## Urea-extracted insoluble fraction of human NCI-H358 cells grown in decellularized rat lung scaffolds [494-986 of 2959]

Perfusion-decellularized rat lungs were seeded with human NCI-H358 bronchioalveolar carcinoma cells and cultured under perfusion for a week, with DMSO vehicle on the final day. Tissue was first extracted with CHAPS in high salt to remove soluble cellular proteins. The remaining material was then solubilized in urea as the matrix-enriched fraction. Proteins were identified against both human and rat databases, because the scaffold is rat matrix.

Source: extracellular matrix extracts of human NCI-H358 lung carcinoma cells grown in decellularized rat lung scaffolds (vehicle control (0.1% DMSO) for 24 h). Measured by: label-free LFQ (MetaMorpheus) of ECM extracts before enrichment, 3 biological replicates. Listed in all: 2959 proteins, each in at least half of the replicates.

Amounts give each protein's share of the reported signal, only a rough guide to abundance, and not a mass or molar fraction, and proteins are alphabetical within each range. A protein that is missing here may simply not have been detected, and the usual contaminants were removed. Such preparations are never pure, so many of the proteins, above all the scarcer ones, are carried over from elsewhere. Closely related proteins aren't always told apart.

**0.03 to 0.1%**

| gene | matched species | usual location |
| --- | --- | --- |
| ACAD9 | Homo sapiens | mitochondrion |
| ACADVL | Homo sapiens | mitochondrion |
| ACTR3 | Homo sapiens | cytoplasm and cytoskeleton |
| ADAR | Homo sapiens | cytoplasm and nucleus |
| AHNAK2 | Homo sapiens | nucleus |
| AIFM1 | Homo sapiens | mitochondrion and cytoplasm |
| AK4 | Homo sapiens | mitochondrion |
| ANXA4 | Homo sapiens | zymogen granule membrane |
| Anxa6 | Rattus norvegicus | cytoplasm and melanosome |
| AP1G1 | Homo sapiens | Golgi and cytoplasmic vesicle |
| AP1M2 | Homo sapiens | Golgi and cytoplasmic vesicle |
| APOL2 | Homo sapiens | cytoplasm |
| APRT | Homo sapiens | cytoplasm |
| ARHGAP1 | Homo sapiens | cytoplasm |
| ARHGEF1 | Homo sapiens | cytoplasm and membrane |
| ARHGEF2 | Homo sapiens | cytoplasm and cytoskeleton |
| ATP5F1C | Homo sapiens | mitochondrion |
| ATP6V1A | Homo sapiens | cytoplasm and cytosol |
| AUP1 | Homo sapiens | endoplasmic reticulum and lipid droplet |
| B3GAT3 | Homo sapiens | Golgi |
| BOP1 | Homo sapiens | nucleus and nucleolus |
| BPNT1 | Homo sapiens |  |
| Ca4 | Rattus norvegicus | cell membrane |
| CAB39 | Homo sapiens | cytoplasm |
| CALM1 | Homo sapiens | cytoplasm and cytoskeleton |
| CAPG | Homo sapiens | nucleus and cytoplasm |
| CAPN2 | Homo sapiens | cytoplasm and cell membrane |
| CD47 | Homo sapiens | cell membrane |
| CDC42 | Homo sapiens | cell membrane and cytoplasm |
| CHORDC1 | Homo sapiens |  |
| CKB | Homo sapiens | cytoplasm and cytosol |
| CMPK1 | Homo sapiens | nucleus and cytoplasm |
| CNN3 | Homo sapiens |  |
| Col1a1 | Rattus norvegicus | secreted and extracellular space |
| Col1a2 | Rattus norvegicus | secreted and extracellular space |
| COL6A6 | Homo sapiens | secreted and extracellular space |
| COLGALT1 | Homo sapiens | endoplasmic reticulum |
| Comp | Rattus norvegicus | secreted and extracellular space |
| COPB1 | Homo sapiens | cytoplasm and Golgi |
| COPE | Homo sapiens | cytoplasm and Golgi |
| COPS8 | Homo sapiens | cytoplasm and nucleus |
| COTL1 | Homo sapiens | cytoplasm and cytoskeleton |
| CPD | Homo sapiens | cell membrane |
| Csk | Rattus norvegicus | cytoplasm and cell membrane |
| Csnk2a1 | Rattus norvegicus | nucleus |
| CYB5R3 | Homo sapiens | endoplasmic reticulum and mitochondrion |
| CYRIB | Homo sapiens | membrane and mitochondrion |
| DAD1 | Homo sapiens | endoplasmic reticulum |
| DBT | Homo sapiens | mitochondrion |
| DDX18 | Homo sapiens | nucleus and nucleolus |
| DDX19A | Homo sapiens | cytoplasm and nucleus |
| DDX21 | Homo sapiens | nucleus and nucleolus |
| DDX27 | Homo sapiens | nucleus and nucleolus |
| DDX39B | Homo sapiens | nucleus and cytoplasm |
| DDX3X | Homo sapiens | cell membrane and nucleus |
| DDX47 | Homo sapiens | nucleus and nucleolus |
| DEK | Homo sapiens | nucleus |
| DHCR24 | Homo sapiens | endoplasmic reticulum and Golgi |
| DHRS7 | Homo sapiens | endoplasmic reticulum |
| DKC1 | Homo sapiens | nucleus and nucleolus |
| DLAT | Homo sapiens | mitochondrion |
| DNAJA3 | Homo sapiens | mitochondrion and cytoplasm |
| Dnajb11 | Rattus norvegicus | endoplasmic reticulum |
| DNAJC11 | Homo sapiens | mitochondrion |
| DTYMK | Homo sapiens |  |
| EEF1B2 | Homo sapiens |  |
| EEF1D | Homo sapiens | nucleus |
| EIF2AK2 | Homo sapiens | cytoplasm and nucleus |
| EIF2S2 | Homo sapiens | cytoplasm and cytosol |
| EIF3D | Homo sapiens | cytoplasm |
| EIF3I | Homo sapiens | cytoplasm |
| EIF3M | Homo sapiens | cytoplasm |
| EIF4A2 | Homo sapiens |  |
| EIF5 | Homo sapiens | cytoplasm |
| Eno1 | Rattus norvegicus | cytoplasm and cell membrane |
| EPS8L2 | Homo sapiens | cytoplasm and cell projection |
| ERGIC1 | Homo sapiens | endoplasmic reticulum and Golgi |
| ERMP1 | Homo sapiens | endoplasmic reticulum |
| ERO1A | Homo sapiens | endoplasmic reticulum and Golgi |
| ETFA | Homo sapiens | mitochondrion |
| F11R | Homo sapiens | cell junction and tight junction |
| FAM120A | Homo sapiens | cytoplasm and cell membrane |
| FAM3C | Homo sapiens | secreted and cytoplasmic vesicle |
| FLOT2 | Homo sapiens | cell membrane and membrane |
| FXR1 | Homo sapiens | cytoplasm and cytoplasmic ribonucleoprotein granule |
| G3BP2 | Homo sapiens | cytoplasm and stress granule |
| GNAI3 | Homo sapiens | cytoplasm and cell membrane |
| Gnb1 | Rattus norvegicus |  |
| GOLM1 | Homo sapiens | Golgi |
| GPI | Homo sapiens | cytoplasm and secreted |
| GPRIN1 | Homo sapiens | cell membrane and cell projection |
| GRPEL1 | Homo sapiens | mitochondrion |
| GSTP1 | Homo sapiens | cytoplasm and mitochondrion |
| GTPBP4 | Homo sapiens | nucleus and nucleolus |
| H2BC20P | Homo sapiens | nucleus and chromosome |
| HACD3 | Homo sapiens | endoplasmic reticulum |
| HEATR1 | Homo sapiens | nucleus and nucleolus |
| HNRNPD | Homo sapiens | nucleus and cytoplasm |
| HP1BP3 | Homo sapiens | nucleus and chromosome |
| HSD17B12 | Homo sapiens | endoplasmic reticulum |
| HSP90AA4P | Homo sapiens | cytoplasm |
| HSP90AB4P | Homo sapiens | cytoplasm |
| HSPA2 | Homo sapiens | cytoplasm and cytoskeleton |
| HSPA4L | Homo sapiens | cytoplasm and nucleus |
| IFI16 | Homo sapiens | nucleus and cytoplasm |
| IGF2BP2 | Homo sapiens | nucleus and cytoplasm |
| IST1 | Homo sapiens | cytoplasmic vesicle and cytoplasm |
| ITPA | Homo sapiens | cytoplasm |
| KIF5B | Homo sapiens | cytoplasm and cytoskeleton |
| Krt8 | Rattus norvegicus | cytoplasm and nucleus |
| L1RE1 | Homo sapiens | nucleus and nucleolus |
| LAP3 | Homo sapiens | cytoplasm |
| LONP1 | Homo sapiens | mitochondrion |
| LPCAT1 | Homo sapiens | endoplasmic reticulum and Golgi |
| LRRC47 | Homo sapiens |  |
| MACROH2A1 | Homo sapiens | nucleus and chromosome |
| MAGED2 | Homo sapiens |  |
| MAGT1 | Homo sapiens | cell membrane and endoplasmic reticulum |
| MAOA | Homo sapiens | mitochondrion |
| MCM2 | Homo sapiens | nucleus and chromosome |
| MCM4 | Homo sapiens | nucleus and chromosome |
| MCM5 | Homo sapiens | nucleus and chromosome |
| MIF | Homo sapiens | secreted and cytoplasm |
| Mob1a | Rattus norvegicus |  |
| MTX1 | Homo sapiens | membrane and mitochondrion |
| NAA15 | Homo sapiens | cytoplasm and nucleus |
| NAT10 | Homo sapiens | nucleus and nucleolus |
| NDUFA9 | Homo sapiens | mitochondrion |
| NDUFB10 | Homo sapiens | mitochondrion |
| NDUFS1 | Homo sapiens | mitochondrion |
| NDUFS2 | Homo sapiens | mitochondrion |
| NDUFV1 | Homo sapiens | mitochondrion |
| NIPSNAP1 | Homo sapiens | mitochondrion |
| NOP2 | Homo sapiens | nucleus and nucleolus |
| OCIAD1 | Homo sapiens | endosome |
| OGN | Homo sapiens | secreted and extracellular space |
| OPA1 | Homo sapiens | mitochondrion |
| P4HA1 | Homo sapiens | endoplasmic reticulum |
| PACSIN2 | Homo sapiens | cytoplasm and cytoskeleton |
| PAK2 | Homo sapiens | cytoplasm and nucleus |
| PCBP2 | Homo sapiens | nucleus and cytoplasm |
| PCBP3 | Homo sapiens | cytoplasm |
| PCYOX1 | Homo sapiens | lysosome |
| PDCD10 | Homo sapiens | cytoplasm and Golgi |
| Pfkl | Rattus norvegicus | cytoplasm |
| PFN1 | Homo sapiens | cytoplasm and cytoskeleton |
| PICALM | Homo sapiens | cell membrane and membrane |
| PIGS | Homo sapiens | endoplasmic reticulum |
| Pkm | Rattus norvegicus | cytoplasm and nucleus |
| PLGRKT | Homo sapiens | cell membrane |
| PLIN2 | Homo sapiens | membrane and lipid droplet |
| PLOD1 | Homo sapiens | rough endoplasmic reticulum membrane |
| PML | Homo sapiens | nucleus and nucleoplasm |
| PMVK | Homo sapiens | cytoplasm and cytosol |
| PRDX1 | Homo sapiens | cytoplasm and melanosome |
| PRDX2 | Homo sapiens | cytoplasm |
| PRKCA | Homo sapiens | cytoplasm and cell membrane |
| PRKCSH | Homo sapiens | endoplasmic reticulum |
| PSMA5 | Homo sapiens | cytoplasm and nucleus |
| PSMC3 | Homo sapiens | cytoplasm and nucleus |
| PSMC5 | Homo sapiens | cytoplasm and nucleus |
| PSMD13 | Homo sapiens |  |
| PSMD2 | Homo sapiens |  |
| PSMD7 | Homo sapiens |  |
| PSME3 | Homo sapiens | nucleus and cytoplasm |
| PTBP3 | Homo sapiens |  |
| PTGES2 | Homo sapiens | Golgi and cytoplasm |
| PYGB | Homo sapiens |  |
| QARS1 | Homo sapiens | cytoplasm and cytosol |
| RAB11FIP1 | Homo sapiens | recycling endosome and cytoplasmic vesicle |
| RAB1A | Homo sapiens | Golgi and endoplasmic reticulum |
| Rab1b | Rattus norvegicus | cytoplasm and membrane |
| RAB25 | Homo sapiens | cell membrane and cytoplasmic vesicle |
| RAB6A | Homo sapiens | Golgi and cytoplasmic vesicle |
| Rab7a | Rattus norvegicus | cytoplasmic vesicle and phagosome membrane |
| RAC2 | Homo sapiens | cytoplasm |
| RANGAP1 | Homo sapiens | cytoplasm and nucleus |
| RBM25 | Homo sapiens | nucleus and cytoplasm |
| RBM39 | Homo sapiens | nucleus |
| RCC2 | Homo sapiens | nucleus and nucleolus |
| RFC4 | Homo sapiens | nucleus |
| RPA1 | Homo sapiens | nucleus and pml body |
| RPF2 | Homo sapiens | nucleus and nucleolus |
| RPL10A | Homo sapiens | cytoplasm |
| RPL17 | Homo sapiens | cytoplasm |
| RPL19 | Homo sapiens | cytoplasm |
| RPL21 | Homo sapiens | cytoplasm and cytosol |
| RPL24 | Homo sapiens | cytoplasm |
| RPL27 | Homo sapiens | cytoplasm and cytosol |
| RPL27A | Homo sapiens | cytoplasm |
| RPL30 | Homo sapiens | cytoplasm |
| RPL34 | Homo sapiens | cytoplasm and cytosol |
| RPL8 | Homo sapiens | cytoplasm |
| RPS10 | Homo sapiens | cytoplasm and nucleus |
| RPS15A | Homo sapiens | cytoplasm and nucleus |
| RPS19 | Homo sapiens | cytoplasm and nucleus |
| RPS20 | Homo sapiens | cytoplasm |
| RPS23 | Homo sapiens | cytoplasm and cytosol |
| RPS27 | Homo sapiens | cytoplasm and nucleus |
| S100A11 | Homo sapiens | cytoplasm and nucleus |
| SART3 | Homo sapiens | nucleus and nucleoplasm |
| SCAMP2 | Homo sapiens | Golgi and recycling endosome membrane |
| SDHB | Homo sapiens | mitochondrion |
| SEC23A | Homo sapiens | cytoplasmic vesicle and copii-coated vesicle membrane |
| SEC31A | Homo sapiens | cytoplasm and cytoplasmic vesicle |
| SEC61A1 | Homo sapiens | endoplasmic reticulum |
| SEC61B | Homo sapiens | endoplasmic reticulum |
| SF3B1 | Homo sapiens | nucleus |
| SF3B2 | Homo sapiens | nucleus |
| SH3GL1 | Homo sapiens | cytoplasm and early endosome membrane |
| SH3GLB1 | Homo sapiens | cytoplasm and Golgi |
| SH3GLB2 | Homo sapiens | cytoplasm |
| SLC1A5 | Homo sapiens | cell membrane and melanosome |
| SLC25A10 | Homo sapiens | mitochondrion |
| SLC25A11 | Homo sapiens | mitochondrion |
| SLC25A13 | Homo sapiens | mitochondrion |
| SLC25A22 | Homo sapiens | mitochondrion |
| SLC2A1 | Homo sapiens | cell membrane and melanosome |
| SMC2 | Homo sapiens | nucleus and cytoplasm |
| SNU13 | Homo sapiens | nucleus and nucleolus |
| SNW1 | Homo sapiens | nucleus |
| SNX12 | Homo sapiens | membrane |
| SNX27 | Homo sapiens | early endosome membrane and cytoplasm |
| SPATS2L | Homo sapiens | cytoplasm and nucleus |
| SPINT1 | Homo sapiens | secreted and cytoplasm |
| SSRP1 | Homo sapiens | nucleus and nucleolus |
| STAT1 | Homo sapiens | cytoplasm and nucleus |
| STOM | Homo sapiens | cell membrane and cytoplasm |
| STOML2 | Homo sapiens | cell membrane and mitochondrion |
| SUN2 | Homo sapiens | nucleus and endosome membrane |
| SYNCRIP | Homo sapiens | cytoplasm and microsome |
| SYNGR2 | Homo sapiens | cytoplasmic vesicle membrane and cytoplasmic vesicle |
| SYNJ2BP | Homo sapiens | mitochondrion |
| TAPBP | Homo sapiens | endoplasmic reticulum |
| TARDBP | Homo sapiens | nucleus and cytoplasm |
| TIMM50 | Homo sapiens | mitochondrion and nucleus |
| TJP2 | Homo sapiens | cell junction and adherens junction |
| TMED4 | Homo sapiens | endoplasmic reticulum |
| TMED5 | Homo sapiens | endoplasmic reticulum and Golgi |
| TOMM20 | Homo sapiens | mitochondrion |
| TOMM34 | Homo sapiens | cytoplasm and mitochondrion |
| TOMM40 | Homo sapiens | mitochondrion |
| TOMM70 | Homo sapiens | mitochondrion |
| TOP2A | Homo sapiens | cytoplasm and nucleus |
| TOR1AIP1 | Homo sapiens | nucleus |
| TPD52L2 | Homo sapiens |  |
| TRAP1 | Homo sapiens | mitochondrion |
| TUBB6 | Homo sapiens | cytoplasm and cytoskeleton |
| TWF1 | Homo sapiens | cytoplasm and cytoskeleton |
| UBE2M | Homo sapiens |  |
| UBE2N | Homo sapiens | nucleus and cytoplasm |
| UBE2O | Homo sapiens | cytoplasm and nucleus |
| UBE2V1 | Homo sapiens | nucleus |
| UBR4 | Homo sapiens | cytoplasm and cytoskeleton |
| UNC45A | Homo sapiens | cytoplasm and perinuclear region |
| UQCRC1 | Homo sapiens | mitochondrion |
| USP10 | Homo sapiens | cytoplasm and nucleus |
| USP14 | Homo sapiens | cytoplasm and cell membrane |
| VAMP8 | Homo sapiens | lysosome and early endosome membrane |
| VAPB | Homo sapiens | endoplasmic reticulum |
| VDAC3 | Homo sapiens | mitochondrion and membrane |
| Vps4a | Rattus norvegicus | late endosome membrane and midbody |
| Vwf | Rattus norvegicus | secreted and extracellular space |
| XPO1 | Homo sapiens | cytoplasm and nucleus |
| XPO7 | Homo sapiens | cytoplasm and nucleus |
| XRN2 | Homo sapiens | nucleus and nucleolus |
| YBX1 | Homo sapiens | cytoplasm and nucleus |
| YWHAQ | Homo sapiens | cytoplasm |

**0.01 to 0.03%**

| gene | organism | usual location |
| --- | --- | --- |
| AASDHPPT | Homo sapiens | cytoplasm and cytosol |
| ABHD11 | Homo sapiens | mitochondrion |
| ABHD12 | Homo sapiens | endoplasmic reticulum |
| Acot2 | Rattus norvegicus | mitochondrion |
| ACTN1 | Homo sapiens | cytoplasm and cytoskeleton |
| ACTN2 | Homo sapiens | cytoplasm and myofibril |
| AK1 | Homo sapiens | cytoplasm |
| AK3 | Homo sapiens | mitochondrion |
| ALCAM | Homo sapiens | cell membrane and cell projection |
| ALDH18A1 | Homo sapiens | mitochondrion |
| Amotl2 | Rattus norvegicus | recycling endosome and cytoplasm |
| Aoc3 | Rattus norvegicus | cell membrane |
| AP1B1 | Homo sapiens | Golgi and cytoplasmic vesicle |
| AP2A1 | Homo sapiens | cell membrane and membrane |
| Ap2b1 | Rattus norvegicus | cell membrane and membrane |
| AP3B1 | Homo sapiens | cytoplasmic vesicle and clathrin-coated vesicle membrane |
| AP3S1 | Homo sapiens | Golgi and cytoplasmic vesicle membrane |
| ARL6IP5 | Homo sapiens | endoplasmic reticulum and cell membrane |
| ARMCX3 | Homo sapiens | mitochondrion and cytoplasm |
| ATAD3B | Homo sapiens | mitochondrion |
| ATL3 | Homo sapiens | endoplasmic reticulum |
| ATP1A1 | Homo sapiens | cell membrane and basolateral cell membrane |
| ATP5PD | Homo sapiens | mitochondrion |
| ATP6AP2 | Homo sapiens | endoplasmic reticulum and lysosome |
| BAG2 | Homo sapiens |  |
| BAG6 | Homo sapiens | cytoplasm and cytosol |
| BAIAP2 | Homo sapiens | cytoplasm and membrane |
| BAIAP2L1 | Homo sapiens | cytoplasm and cytoskeleton |
| BAX | Homo sapiens | mitochondrion and cytoplasm |
| BCS1L | Homo sapiens | mitochondrion |
| BSG | Homo sapiens | melanosome and cell membrane |
| CALR | Homo sapiens | endoplasmic reticulum and cytoplasm |
| CALU | Homo sapiens | endoplasmic reticulum and Golgi |
| CAMK2D | Homo sapiens | cell membrane and sarcolemma |
| CAPZB | Homo sapiens | cytoplasm and cytoskeleton |
| CBX3 | Homo sapiens | nucleus |
| CCT3 | Homo sapiens | cytoplasm |
| CCT4 | Homo sapiens | cytoplasm and melanosome |
| CDC5L | Homo sapiens | nucleus and cytoplasm |
| Cdc73 | Rattus norvegicus | nucleus |
| CHD4 | Homo sapiens | nucleus and cytoplasm |
| CHMP4B | Homo sapiens | cytoplasm and cytosol |
| CNN2 | Homo sapiens |  |
| COL4A1 | Homo sapiens | secreted and extracellular space |
| COMT | Homo sapiens | cytoplasm and cell membrane |
| COPS7A | Homo sapiens | cytoplasm and nucleus |
| CORO1C | Homo sapiens | cell membrane and cell projection |
| COX5B | Homo sapiens | mitochondrion |
| COX6C | Homo sapiens | mitochondrion |
| Cpsf7 | Rattus norvegicus | nucleus and cytoplasm |
| CPT1A | Homo sapiens | mitochondrion |
| CRNKL1 | Homo sapiens | nucleus |
| DDB1 | Homo sapiens | cytoplasm and nucleus |
| DDX1 | Homo sapiens | nucleus and cytoplasm |
| DDX23 | Homo sapiens | nucleus and chromosome |
| DDX6 | Homo sapiens | cytoplasm and p-body |
| DES | Homo sapiens | cytoplasm and myofibril |
| DLST | Homo sapiens | mitochondrion and nucleus |
| DSTN | Homo sapiens |  |
| DYNC1LI1 | Homo sapiens | cytoplasm and chromosome |
| DYNC1LI2 | Homo sapiens | cytoplasm and cytoskeleton |
| ECE1 | Homo sapiens | cell membrane |
| EIF3H | Homo sapiens | cytoplasm |
| EIF6 | Homo sapiens | cytoplasm and nucleus |
| ELAVL1 | Homo sapiens | cytoplasm and nucleus |
| Eloc | Rattus norvegicus | nucleus |
| EMC7 | Homo sapiens | endoplasmic reticulum |
| ENDOD1 | Homo sapiens | secreted |
| EPCAM | Homo sapiens | lateral cell membrane and cell junction |
| ERGIC3 | Homo sapiens | endoplasmic reticulum and Golgi |
| ESRP1 | Homo sapiens | nucleus |
| F13A1 | Homo sapiens | cytoplasm and secreted |
| FAF2 | Homo sapiens | cytoplasm and lipid droplet |
| FAM162A | Homo sapiens | mitochondrion |
| FARSA | Homo sapiens | cytoplasm |
| Fbln5 | Rattus norvegicus | secreted and extracellular space |
| FLII | Homo sapiens | nucleus and cytoplasm |
| FLOT1 | Homo sapiens | cell membrane and endosome |
| FTSJ3 | Homo sapiens | nucleus and nucleolus |
| GALNT2 | Homo sapiens | Golgi and secreted |
| GARS1 | Homo sapiens | cytoplasm and cell projection |
| GLUD1 | Homo sapiens | mitochondrion and endoplasmic reticulum |
| GNAI2 | Homo sapiens | cytoplasm and cytoskeleton |
| GPAA1 | Homo sapiens | endoplasmic reticulum |
| H2AZ1 | Homo sapiens | nucleus and chromosome |
| HMOX1 | Homo sapiens | endoplasmic reticulum |
| Hnrnpm | Rattus norvegicus | nucleus |
| HNRNPUL1 | Homo sapiens | nucleus |
| HSD17B10 | Homo sapiens | mitochondrion |
| HUWE1 | Homo sapiens | cytoplasm and nucleus |
| IDH3A | Homo sapiens | mitochondrion |
| IPO9 | Homo sapiens | cytoplasm and nucleus |
| ISOC1 | Homo sapiens |  |
| KDM5A | Homo sapiens | nucleus and nucleolus |
| KIAA1614 | Homo sapiens |  |
| LASP1 | Homo sapiens | cytoplasm and cell cortex |
| Ldhb | Rattus norvegicus | cytoplasm and mitochondrion |
| LOXL2 | Homo sapiens | secreted and extracellular space |
| LRBA | Homo sapiens | cell membrane and endoplasmic reticulum |
| Lum | Rattus norvegicus | secreted and extracellular space |
| MAPK1 | Homo sapiens | cytoplasm and cytoskeleton |
| MCU | Homo sapiens | mitochondrion |
| Mdh1 | Rattus norvegicus | cytoplasm and cytosol |
| MFAP5 | Homo sapiens | secreted and extracellular space |
| MISP | Homo sapiens | cell junction and focal adhesion |
| MLEC | Homo sapiens | endoplasmic reticulum |
| MRTO4 | Homo sapiens | nucleus and nucleolus |
| MTCH1 | Homo sapiens | mitochondrion |
| MTFP1 | Homo sapiens | mitochondrion |
| MTREX | Homo sapiens | nucleus and nucleoplasm |
| Mybpc3 | Rattus norvegicus |  |
| Myh7 | Rattus norvegicus | cytoplasm and myofibril |
| MYL12B | Homo sapiens |  |
| MYO1C | Homo sapiens | cytoplasm and nucleus |
| MYO6 | Homo sapiens | Golgi and nucleus |
| NAMPT | Homo sapiens | nucleus and cytoplasm |
| NCEH1 | Homo sapiens | cell membrane and microsome |
| NCSTN | Homo sapiens | membrane and cytoplasmic vesicle membrane |
| NDUFA10 | Homo sapiens | mitochondrion |
| NUDT21 | Homo sapiens | nucleus and cytoplasm |
| NUP155 | Homo sapiens | nucleus and nuclear pore complex |
| Nup58 | Rattus norvegicus | nucleus and nuclear pore complex |
| Oxct1 | Rattus norvegicus | mitochondrion |
| PAFAH1B3 | Homo sapiens | cytoplasm |
| PBXIP1 | Homo sapiens | cytoplasm and cytoskeleton |
| PDLIM7 | Homo sapiens | cytoplasm and cytoskeleton |
| PES1 | Homo sapiens | nucleus and nucleolus |
| PEX14 | Homo sapiens | peroxisome |
| PFKM | Homo sapiens | cytoplasm |
| PFKP | Homo sapiens | cytoplasm |
| Pgam5 | Rattus norvegicus | mitochondrion |
| PGM1 | Homo sapiens | cytoplasm |
| Plec | Rattus norvegicus | cytoplasm and cytoskeleton |
| PLOD3 | Homo sapiens | rough endoplasmic reticulum and endoplasmic reticulum |
| PLS1 | Homo sapiens | cytoplasm and cell projection |
| PPP1CB | Homo sapiens | cytoplasm and nucleus |
| PPP2CB | Homo sapiens | cytoplasm and nucleus |
| Ppp2r2a | Rattus norvegicus |  |
| Prkaa1 | Rattus norvegicus | cytoplasm and nucleus |
| PRKAR2A | Homo sapiens | cytoplasm and cell membrane |
| PROM2 | Homo sapiens | apical cell membrane and basolateral cell membrane |
| PRPF40A | Homo sapiens | nucleus |
| PSMD12 | Homo sapiens |  |
| PSMD8 | Homo sapiens |  |
| PTPN1 | Homo sapiens | endoplasmic reticulum |
| PTRH2 | Homo sapiens | mitochondrion |
| PURA | Homo sapiens | nucleus |
| PVR | Homo sapiens | cell membrane and secreted |
| PYCR2 | Homo sapiens | cytoplasm and mitochondrion |
| QSOX1 | Homo sapiens | Golgi and secreted |
| RAB1C | Homo sapiens | membrane and cytoplasm |
| RAE1 | Homo sapiens | cytoplasm and nucleus |
| RAP1B | Homo sapiens | cell membrane and cytoplasm |
| RBMX | Homo sapiens | nucleus |
| RCN2 | Homo sapiens | endoplasmic reticulum |
| REEP5 | Homo sapiens | endoplasmic reticulum and sarcoplasmic reticulum membrane |
| RFC2 | Homo sapiens | nucleus |
| RMDN3 | Homo sapiens | mitochondrion and cytoplasm |
| RPL14 | Homo sapiens | cytoplasm |
| RPL15 | Homo sapiens | cytoplasm |
| RPL18 | Homo sapiens | cytoplasm and cytosol |
| RPL18A | Homo sapiens | cytoplasm |
| Rpl35 | Rattus norvegicus | cytoplasm |
| RPL38 | Homo sapiens | cytoplasm |
| RPL5 | Homo sapiens | cytoplasm and nucleus |
| RPL9 | Homo sapiens | cytoplasm |
| Rpn1 | Rattus norvegicus | endoplasmic reticulum |
| RPRD1B | Homo sapiens | nucleus |
| RPS12 | Homo sapiens | cytoplasm and nucleus |
| RPS24 | Homo sapiens | cytoplasm and nucleus |
| RPS6KA3 | Homo sapiens | nucleus and cytoplasm |
| RPS6KB2 | Homo sapiens | cytoplasm and nucleus |
| Rtn3 | Rattus norvegicus | endoplasmic reticulum and Golgi |
| Sbds | Rattus norvegicus | cytoplasm and nucleus |
| SCCPDH | Homo sapiens |  |
| SDCBP | Homo sapiens | cell junction and focal adhesion |
| Sec11a | Rattus norvegicus | endoplasmic reticulum |
| SEC16A | Homo sapiens | endoplasmic reticulum and Golgi |
| SF1 | Homo sapiens | nucleus |
| SF3A2 | Homo sapiens | nucleus |
| SF3A3 | Homo sapiens | nucleus |
| SLC25A1 | Homo sapiens | mitochondrion |
| SNRNP70 | Homo sapiens | nucleus and nucleoplasm |
| SNRPA | Homo sapiens | nucleus |
| SNRPA1 | Homo sapiens | nucleus |
| SPINT2 | Homo sapiens | cell membrane and cytoplasm |
| SPTLC1 | Homo sapiens | endoplasmic reticulum |
| SRPX2 | Homo sapiens | secreted and cytoplasm |
| SRRM2 | Homo sapiens | nucleus |
| SRRT | Homo sapiens | nucleus and nucleoplasm |
| SRSF3 | Homo sapiens | nucleus and cytoplasm |
| SRSF9 | Homo sapiens | nucleus |
| STIP1 | Homo sapiens | cytoplasm and nucleus |
| SUN1 | Homo sapiens | nucleus |
| TALDO1 | Homo sapiens | nucleus and cytoplasm |
| TARS1 | Homo sapiens | cytoplasm |
| TBL3 | Homo sapiens | nucleus and nucleolus |
| TIMM44 | Homo sapiens | mitochondrion |
| TIPRL | Homo sapiens | cytoplasm |
| TMED7 | Homo sapiens | endoplasmic reticulum and Golgi |
| TMEM109 | Homo sapiens | nucleus and endoplasmic reticulum |
| TMEM33 | Homo sapiens | endoplasmic reticulum and melanosome |
| Tpm3 | Rattus norvegicus | cytoplasm and cytoskeleton |
| TPPP3 | Homo sapiens | cytoplasm and cytoskeleton |
| TPT1 | Homo sapiens | cytoplasm |
| TUBA1C | Homo sapiens | cytoplasm and cytoskeleton |
| TUBG1 | Homo sapiens | cytoplasm and cytoskeleton |
| TXN | Homo sapiens | nucleus and cytoplasm |
| UBA6 | Homo sapiens |  |
| UBE2D3 | Homo sapiens | cell membrane and endosome membrane |
| UBE2V2 | Homo sapiens |  |
| UFD1 | Homo sapiens | nucleus and cytoplasm |
| UFL1 | Homo sapiens | endoplasmic reticulum and cytoplasm |
| UMPS | Homo sapiens |  |
| USP5 | Homo sapiens | cytoplasm and stress granule |
| UTP15 | Homo sapiens | nucleus and nucleolus |
| UTP4 | Homo sapiens | nucleus and nucleolus |
| VASP | Homo sapiens | cytoplasm and cytoskeleton |
| VDAC2 | Homo sapiens | mitochondrion and membrane |
| VPS35 | Homo sapiens | cytoplasm and membrane |
| WDR1 | Homo sapiens | cytoplasm and cytoskeleton |
| WRNIP1 | Homo sapiens | nucleus and cytoplasm |
| XIRP2 | Homo sapiens | cell junction |
| YME1L1 | Homo sapiens | mitochondrion |
| ZNF365 | Homo sapiens | cytoplasm and cytoskeleton |